**rpmB Large ribosomal subunit protein bL28 in Akkermansia muciniphila**

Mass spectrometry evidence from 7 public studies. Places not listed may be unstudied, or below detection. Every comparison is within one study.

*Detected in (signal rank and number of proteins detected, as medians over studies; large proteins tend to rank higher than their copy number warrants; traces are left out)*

- cultured cells: rank 170 of 1400 (5 studies, 1 to 840)
- feces (Mus musculus with Bacteroides caecimuris with Akkermansia muciniphila): rank 1100 of 3900 (1 study)

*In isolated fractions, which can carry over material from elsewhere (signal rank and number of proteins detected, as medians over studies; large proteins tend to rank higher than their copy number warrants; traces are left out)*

- cultured cells, extracellular vesicles: rank 22 of 1400 (2 studies, 12 to 32)

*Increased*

- added Akkermansia muciniphila vs Bacteroides caecimuris alone, in control mice [feces of gnotobiotic mice colonized with Bacteroides caecimuris]: quantified only in wild type, +Akkermansia (n=6)
- added Akkermansia muciniphila vs Bacteroides caecimuris alone, in Hsp60-deleted mice [feces of gnotobiotic mice colonized with Bacteroides caecimuris]: quantified only in Hsp60 deletion, +Akkermansia (n=6)

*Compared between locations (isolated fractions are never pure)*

- extracellular vesicles vs EV-free supernatant [secreted fractions of Akkermansia muciniphila culture medium]: 5.1x higher (n=3)